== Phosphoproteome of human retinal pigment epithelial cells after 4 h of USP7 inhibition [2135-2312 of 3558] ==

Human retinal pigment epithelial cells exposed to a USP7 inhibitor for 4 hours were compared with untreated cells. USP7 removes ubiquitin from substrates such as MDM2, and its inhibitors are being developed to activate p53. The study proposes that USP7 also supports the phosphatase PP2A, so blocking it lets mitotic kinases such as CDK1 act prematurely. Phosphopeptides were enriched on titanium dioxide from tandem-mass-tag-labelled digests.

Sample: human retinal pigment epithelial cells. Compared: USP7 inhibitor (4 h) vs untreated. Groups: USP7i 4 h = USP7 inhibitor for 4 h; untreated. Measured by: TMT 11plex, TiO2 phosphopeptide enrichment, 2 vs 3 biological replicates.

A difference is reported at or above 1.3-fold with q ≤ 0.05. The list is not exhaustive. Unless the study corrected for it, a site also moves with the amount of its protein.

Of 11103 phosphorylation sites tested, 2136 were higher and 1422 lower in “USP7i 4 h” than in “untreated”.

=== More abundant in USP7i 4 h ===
26S proteasome non-ATPase regulatory subunit 11 (PSMD11 S14) [O00231]: 1.7×, 2/2 agree; Disabled homolog 2 (DAB2 S723) [P98082]: 1.7×, 2/2 agree; Heterogeneous nuclear ribonucleoprotein A0 (HNRNPA0 S188) [Q13151]: 1.7×, 2/2 agree; Bcl2-associated agonist of cell death (BAD S124) [Q92934]: 1.7×, 2/2 agree; Protein AHNAK2 (AHNAK2 T727) [Q8IVF2]: 1.7×, 2/2 agree; Protein PRRC2C (PRRC2C T2682) [Q9Y520]: 1.7×, 2/2 agree; Lysine-specific demethylase 2A (KDM2A S558) [Q9Y2K7]: 1.7×, 2/2 agree; Nuclear pore complex protein Nup107 (NUP107 S11) [P57740]: 1.7×, 2/2 agree; LIM domain only protein 7 (LMO7 S709) [Q8WWI1]: 1.7×, 2/2 agree; Golgin subfamily A member 4 (GOLGA4 S71) [Q13439]: 1.7×, 2/2 agree; A-kinase anchor protein 12 (AKAP12 S286) [Q02952]: 1.7×, 2/2 agree; Serine/threonine-protein kinase 33 (STK33 S87) [Q9BYT3]: 1.7×, 2/2 agree; Keratin, type II cytoskeletal 8 (KRT8 S253) [P05787]: 1.7×, 2/2 agree; A-kinase anchor protein 13 (AKAP13 T2411) [Q12802]: 1.7×, 2/2 agree; Zinc fingers and homeoboxes protein 3 (ZHX3 S680) [Q9H4I2]: 1.7×, 2/2 agree; Tight junction protein 2 (TJP2 S16) [Q9UDY2]: 1.7×, 2/2 agree; Dihydropyrimidinase-related protein 3 (DPYSL3 T509) [Q14195]: 1.7×, 2/2 agree; Nucleoporin NUP188 (NUP188 S1717) [Q5SRE5]: 1.7×, 2/2 agree; Girdin (CCDC88A T1421) [Q3V6T2]: 1.7×, 2/2 agree; Nuclear migration protein nudC (NUDC T108) [Q9Y266]: 1.7×, 2/2 agree; Prelamin-A/C (LMNA S426) [P02545]: 1.7×, 2/2 agree.
Heterogeneous nuclear ribonucleoprotein H (HNRNPH1 S63) [P31943]: 1.7×, 2/2 agree; Nuclear ubiquitous casein and cyclin-dependent kinase substrate 1 (NUCKS1 S14) [Q9H1E3]: 1.7×, 2/2 agree; Transcription elongation factor A protein-like 3 (TCEAL3/TCEAL6/TCEAL5 S125) [Q969E4]: 1.7×, 2/2 agree; General transcription factor 3C polypeptide 4 (GTF3C4 S19) [Q9UKN8]: 1.7×, 2/2 agree; GRB10-interacting GYF protein 2 (GIGYF2 S201) [Q6Y7W6]: 1.7×, 2/2 agree; RNA-binding protein with multiple splicing (RBPMS T118) [Q93062]: 1.7×, 2/2 agree; Ubiquitin-conjugating enzyme E2 T (UBE2T S184) [Q9NPD8]: 1.7×, 2/2 agree; U3 small nucleolar RNA-associated protein 14 homolog A (UTP14A S434) [Q9BVJ6]: 1.7×, 2/2 agree; Serine/threonine-protein kinase D1 (PRKD1 S239) [Q15139]: 1.7×, 2/2 agree; Protein PRRC2C (PRRC2C S289) [Q9Y520]: 1.7×, 2/2 agree; SURP and G-patch domain-containing protein 1 (SUGP1 S409) [Q8IWZ8]: 1.7×, 2/2 agree; Transforming growth factor beta-1-induced transcript 1 protein (TGFB1I1 S137) [O43294]: 1.7×, 2/2 agree; Neutral amino acid transporter B(0) (SLC1A5 S9) [Q15758]: 1.7×, 2/2 agree; ATP-dependent RNA helicase DDX3X (DDX3X S102) [O00571]: 1.7×, 2/2 agree; Protein CDV3 homolog (CDV3 S107) [Q9UKY7]: 1.7×, 2/2 agree; [F-actin]-monooxygenase MICAL3 (MICAL3 S1221) [Q7RTP6]: 1.7×, 2/2 agree; Solute carrier family 12 member 4 (SLC12A4 S964) [Q9UP95]: 1.7×, 2/2 agree; Deoxynucleotidyltransferase terminal-interacting protein 2 (DNTTIP2 T232) [Q5QJE6]: 1.7×, 2/2 agree; Centrosomal protein of 170 kDa (CEP170/PLIN5 S1162) [Q5SW79]: 1.7×, 2/2 agree; MAP7 domain-containing protein 1 (MAP7D1 S442) [Q3KQU3]: 1.7×, 2/2 agree; Fatty acid synthase (FASN T2204) [P49327]: 1.7×, 2/2 agree.
Kinesin light chain 2 (KLC2 S557) [Q9H0B6]: 1.7×, 2/2 agree; Actin-related protein 2/3 complex subunit 3 (ARPC3 S174) [O15145]: 1.7×, 2/2 agree; Neuroblast differentiation-associated protein AHNAK (AHNAK S210) [Q09666]: 1.7×, 2/2 agree; Cytoplasmic dynein 1 heavy chain 1 (DYNC1H1 S4162) [Q14204]: 1.7×, 2/2 agree; Neuroblast differentiation-associated protein AHNAK (AHNAK T38) [Q09666]: 1.7×, 2/2 agree; Integrin alpha-3 (ITGA3 S1042) [P26006]: 1.7×, 2/2 agree; Tether containing UBX domain for GLUT4 (ASPSCR1 S502) [Q9BZE9]: 1.7×, 2/2 agree; Anillin (ANLN S268) [Q9NQW6]: 1.7×, 2/2 agree; Anillin (ANLN T341) [Q9NQW6]: 1.7×, 2/2 agree; Ubiquitin-associated protein 2 (UBAP2 S1095) [Q5T6F2]: 1.7×, 2/2 agree; Vimentin (VIM S39) [P08670]: 1.7×, 2/2 agree; Neuroblast differentiation-associated protein AHNAK (AHNAK S5735) [Q09666]: 1.7×, 2/2 agree; Double-stranded RNA-binding protein Staufen homolog 2 (STAU2 S416) [Q9NUL3]: 1.7×, 2/2 agree; Zinc finger MYM-type protein 2 (ZMYM2 S305) [Q9UBW7]: 1.7×, 2/2 agree; Unconventional myosin-Ic (MYO1C T786) [O00159]: 1.7×, 2/2 agree; Uncharacterized protein KIAA1671 (KIAA1671 S128) [Q9BY89]: 1.7×, 2/2 agree; Plectin (PLEC S1721) [Q15149]: 1.7×, 2/2 agree; Kinesin-like protein KIF1C (KIF1C S494) [O43896]: 1.7×, 2/2 agree; Dihydropyrimidinase-related protein 3 (DPYSL3 T524) [Q14195]: 1.7×, 2/2 agree; Kinesin-like protein KIF2C (KIF2C S187) [Q99661]: 1.7×, 2/2 agree; Catenin delta-1 (CTNND1 Y296) [O60716]: 1.7×, 2/2 agree.
Sorting nexin-4 (SNX4 S22) [O95219]: 1.7×, 2/2 agree; Ankyrin repeat domain-containing protein 17 (ANKRD17 S1940) [O75179]: 1.7×, 2/2 agree; CD276 antigen (CD276 S525) [Q5ZPR3]: 1.7×, 2/2 agree; TBC1 domain family member 10B (TBC1D10B S141) [Q4KMP7]: 1.7×, 2/2 agree; Transmembrane protein 87A (TMEM87A S475) [Q8NBN3]: 1.7×, 2/2 agree; TBC1 domain family member 9 (TBC1D9 S471) [Q6ZT07]: 1.7×, 2/2 agree; RNA-binding protein 10 (RBM10 S797) [P98175]: 1.7×, 2/2 agree; Plakophilin-2 (PKP2 S155) [Q99959]: 1.7×, 2/2 agree; Receptor tyrosine-protein kinase erbB-2 (ERBB2 S998) [P04626]: 1.7×, 2/2 agree; Putative RNA polymerase II subunit B1 CTD phosphatase RPAP2 (RPAP2 S429) [Q8IXW5]: 1.7×, 2/2 agree; Vimentin (VIM T35) [P08670]: 1.7×, 2/2 agree; Phosphofurin acidic cluster sorting protein 1 (PACS1 S430) [Q6VY07]: 1.7×, 2/2 agree; E3 SUMO-protein ligase RanBP2 (RANBP2 S1509) [P49792]: 1.7×, 2/2 agree; Sorting nexin-3 (SNX3 S72) [O60493]: 1.7×, 2/2 agree; BAG family molecular chaperone regulator 3 (BAG3 S275) [O95817]: 1.7×, 2/2 agree; Ribosomal biogenesis protein LAS1L (LAS1L S441) [Q9Y4W2]: 1.7×, 2/2 agree; Double-strand-break repair protein rad21 homolog (RAD21 S175) [O60216]: 1.7×, 2/2 agree; Nuclear mitotic apparatus protein 1 (NUMA1 S1862) [Q14980]: 1.7×, 2/2 agree; Aminoacyl tRNA synthase complex-interacting multifunctional protein 1 (AIMP1 S147) [Q12904]: 1.7×, 2/2 agree; Microtubule-associated protein 1B (MAP1B S1801) [P46821]: 1.7×, 2/2 agree; Staphylococcal nuclease domain-containing protein 1 (SND1 S426) [Q7KZF4]: 1.7×, 2/2 agree.
E1A-binding protein p400 (EP400 S1732) [Q96L91]: 1.7×, 2/2 agree; Docking protein 1 (DOK1 S291) [Q99704]: 1.7×, 2/2 agree; STARD3 N-terminal-like protein (STARD3NL S193) [O95772]: 1.7×, 2/2 agree; RNA-binding protein 10 (RBM10 S687) [P98175]: 1.7×, 2/2 agree; Neuron navigator 1 (NAV1 S954) [Q8NEY1]: 1.7×, 2/2 agree.

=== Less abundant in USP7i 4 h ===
Leucine-rich repeat and WD repeat-containing protein 1 (LRWD1 S253) [Q9UFC0]: 1.4×, 2/2 agree; SH3KBP1-binding protein 1 (SHKBP1 S649) [Q8TBC3]: 1.4×, 2/2 agree; Disintegrin and metalloproteinase domain-containing protein 9 (ADAM9 S758) [Q13443]: 1.4×, 2/2 agree; Transcription termination factor 1 (TTF1 S872) [Q15361]: 1.4×, 2/2 agree; Rho guanine nucleotide exchange factor 11 (ARHGEF11 S1155) [O15085]: 1.4×, 2/2 agree; ADP-ribosylation factor-like protein 2-binding protein (ARL2BP S153) [Q9Y2Y0]: 1.4×, 2/2 agree; ELKS/Rab6-interacting/CAST family member 1 (ERC1/ERC2 S191) [Q8IUD2]: 1.4×, 2/2 agree; Formin-binding protein 1-like (FNBP1L T293) [Q5T0N5]: 1.4×, 2/2 agree; Kinectin (KTN1 T153) [Q86UP2]: 1.4×, 2/2 agree; Histone-lysine N-methyltransferase 2A (KMT2A S1056) [Q03164]: 1.4×, 2/2 agree; Liprin-alpha-1 (PPFIA1 S242) [Q13136]: 1.4×, 2/2 agree; ATPase MORC2 (MORC2 S725) [Q9Y6X9]: 1.4×, 2/2 agree; Eukaryotic translation initiation factor 4 gamma 3 (EIF4G3 S1165) [O43432]: 1.4×, 2/2 agree; Actin filament-associated protein 1 (AFAP1 S342 and/or S343) [Q8N556]: 1.4×, 2/2 agree; Splicing factor C9orf78 (C9orf78 S261) [Q9NZ63]: 1.4×, 2/2 agree; Chromatin assembly factor 1 subunit B (CHAF1B S428 and/or T433) [Q13112]: 1.4×, 2/2 agree; Peptidyl-prolyl cis-trans isomerase D (PPID S198) [Q08752]: 1.4×, 2/2 agree; Microtubule-associated protein 4 (MAP4 T287) [P27816]: 1.4×, 2/2 agree; Leucine zipper protein 1 (LUZP1 S394) [Q86V48]: 1.4×, 2/2 agree; Plectin (PLEC S4382) [Q15149]: 1.4×, 2/2 agree; Serine/arginine repetitive matrix protein 1 (SRRM1 S429) [Q8IYB3]: 1.4×, 2/2 agree.
BMP-2-inducible protein kinase (BMP2K S949) [Q9NSY1]: 1.4×, 2/2 agree; Receptor-type tyrosine-protein phosphatase alpha (PTPRA S189) [P18433]: 1.4×, 2/2 agree; G patch domain-containing protein 8 (GPATCH8 S1014) [Q9UKJ3]: 1.4×, 2/2 agree; Casein kinase I isoform epsilon (CSNK1E S363) [P49674]: 1.4×, 2/2 agree; ETS-related transcription factor Elf-1 (ELF1 S333) [P32519]: 1.4×, 2/2 agree; YTH domain-containing protein 1 (YTHDC1 S308) [Q96MU7]: 1.4×, 2/2 agree; Huntingtin-interacting protein K (HYPK S30) [Q9NX55]: 1.4×, 2/2 agree; Choline-phosphate cytidylyltransferase A (PCYT1A S331) [P49585]: 1.4×, 2/2 agree; HIRA-interacting protein 3 (HIRIP3 S143) [Q9BW71]: 1.4×, 2/2 agree; Lysine-specific histone demethylase 2 (KDM1B S247) [Q8NB78]: 1.4×, 2/2 agree; Microtubule-associated protein 1B (MAP1B S614) [P46821]: 1.4×, 2/2 agree; COP9 signalosome complex subunit 3 (COPS3 S423) [Q9UNS2]: 1.4×, 2/2 agree; Protein VCF1 (VCF1 S21) [Q969W3]: 1.4×, 2/2 agree; Transient receptor potential cation channel subfamily M member 7 (TRPM7 S1504) [Q96QT4]: 1.4×, 2/2 agree; SAFB-like transcription modulator (SLTM S590) [Q9NWH9]: 1.4×, 2/2 agree; Remodeling and spacing factor 1 (RSF1 S1310) [Q96T23]: 1.4×, 2/2 agree; Nucleophosmin (NPM1 S88) [P06748]: 1.4×, 2/2 agree; Nucleolin (NCL S67) [P19338]: 1.4×, 2/2 agree; Endoplasmic reticulum transmembrane helix translocase (ATP13A1 S899) [Q9HD20]: 1.4×, 2/2 agree; Nuclear ubiquitous casein and cyclin-dependent kinase substrate 1 (NUCKS1 S79) [Q9H1E3]: 1.4×, 2/2 agree; Protein ECT2 (ECT2 T359) [Q9H8V3]: 1.4×, 2/2 agree.
Serine/arginine repetitive matrix protein 2 (SRRM2 S1620) [Q9UQ35]: 1.4×, 2/2 agree; Numb-like protein (NUMBL S411) [Q9Y6R0]: 1.4×, 2/2 agree; Zinc finger CCCH-type antiviral protein 1 (ZC3HAV1 S275) [Q7Z2W4]: 1.4×, 2/2 agree; Coiled-coil domain-containing protein 86 (CCDC86 S102) [Q9H6F5]: 1.4×, 2/2 agree; Heterogeneous nuclear ribonucleoprotein U-like protein 2 (HNRNPUL2 S188) [Q1KMD3]: 1.4×, 2/2 agree; Shugoshin 1 (SGO1 S256) [Q5FBB7]: 1.4×, 2/2 agree; Histone RNA hairpin-binding protein (SLBP S23) [Q14493]: 1.4×, 2/2 agree; Serine/arginine repetitive matrix protein 1 (SRRM1 S756) [Q8IYB3]: 1.4×, 2/2 agree; Receptor tyrosine-protein kinase erbB-2 (ERBB2 S1083) [P04626]: 1.4×, 2/2 agree; Serine/threonine-protein kinase 11-interacting protein (STK11IP S761) [Q8N1F8]: 1.4×, 2/2 agree; VPS9 domain-containing protein 1 (VPS9D1 S116) [Q9Y2B5]: 1.4×, 2/2 agree; Protein timeless homolog (TIMELESS S1173) [Q9UNS1]: 1.4×, 2/2 agree; Fibronectin type-III domain-containing protein 3A (FNDC3A S203) [Q9Y2H6]: 1.4×, 2/2 agree; Glycylpeptide N-tetradecanoyltransferase 2 (NMT2 S38) [O60551]: 1.4×, 2/2 agree; Nucleolar RNA helicase 2 (DDX21 S89) [Q9NR30]: 1.4×, 2/2 agree; INO80 complex subunit B (INO80B S351) [Q9C086]: 1.4×, 2/2 agree; Trans-Golgi network integral membrane protein 2 (TGOLN2 S352) [O43493]: 1.4×, 2/2 agree; RNA polymerase-associated protein CTR9 homolog (CTR9 S1081) [Q6PD62]: 1.4×, 2/2 agree; Ubiquitin-like modifier-activating enzyme 1 (UBA1 S4) [P22314]: 1.4×, 2/2 agree; Ubiquitin carboxyl-terminal hydrolase 24 (USP24 S1141) [Q9UPU5]: 1.4×, 2/2 agree; Disks large homolog 5 (DLG5 S900) [Q8TDM6]: 1.4×, 2/2 agree.
Core histone macro-H2A.1 (MACROH2A1 S138) [O75367]: 1.4×, 2/2 agree; ETS-related transcription factor Elf-1 (ELF1 S168) [P32519]: 1.4×, 2/2 agree; HLA class I histocompatibility antigen, A alpha chain (HLA-A S352) [P04439]: 1.4×, 2/2 agree; Membrane-associated progesterone receptor component 1 (PGRMC1 S57) [O00264]: 1.4×, 2/2 agree; Transcriptional coactivator YAP1 (YAP1 S164) [P46937]: 1.4×, 2/2 agree; DISP complex protein LRCH3 (LRCH3 S324) [Q96II8]: 1.4×, 2/2 agree; Nucleosome assembly protein 1-like 4 (NAP1L4 S5) [Q99733]: 1.4×, 2/2 agree; Serine/arginine repetitive matrix protein 2 (SRRM2 S377 and/or S398) [Q9UQ35]: 1.4×, 2/2 agree; Cyclin-dependent kinase 12 (CDK12 S383 and/or S385) [Q9NYV4]: 1.4×, 2/2 agree; Serine/threonine-protein kinase Nek4 (NEK4 S661) [P51957]: 1.4×, 2/2 agree; Transforming acidic coiled-coil-containing protein 1 (TACC1 T504) [O75410]: 1.4×, 2/2 agree; Transformer-2 protein homolog alpha (TRA2A T204) [Q13595]: 1.4×, 2/2 agree; M-phase phosphoprotein 8 (MPHOSPH8 S392) [Q99549]: 1.4×, 2/2 agree; Microtubule-actin cross-linking factor 1, isoforms 1/2/3/4/5 (MACF1 S3929) [Q9UPN3]: 1.4×, 2/2 agree; RNA-binding region-containing protein 3 (RNPC3 S108) [Q96LT9]: 1.4×, 2/2 agree; MICAL-like protein 1 (MICALL1 S295) [Q8N3F8]: 1.4×, 2/2 agree; POU domain, class 2, transcription factor 1 (POU2F1 S448) [P14859]: 1.4×, 2/2 agree; Interleukin-6 receptor subunit beta (IL6ST S667) [P40189]: 1.4×, 2/2 agree; Transmembrane protein 214 (TMEM214 T97) [Q6NUQ4]: 1.4×, 2/2 agree; R3H domain-containing protein 2 (R3HDM2 S349) [Q9Y2K5]: 1.4×, 2/2 agree; Replication factor C subunit 1 (RFC1 S312) [P35251]: 1.4×, 2/2 agree.
FMR1-interacting protein NUFIP2 (NUFIP2 S212) [Q7Z417]: 1.4×, 2/2 agree; Neuroblast differentiation-associated protein AHNAK (AHNAK S5782) [Q09666]: 1.4×, 2/2 agree; TATA-binding protein-associated factor 2N (TAF15 S438) [Q92804]: 1.4×, 2/2 agree; Serologically defined colon cancer antigen 8 (SDCCAG8 S92) [Q86SQ7]: 1.4×, 2/2 agree; Diacylglycerol lipase-beta (DAGLB S574) [Q8NCG7]: 1.4×, 2/2 agree.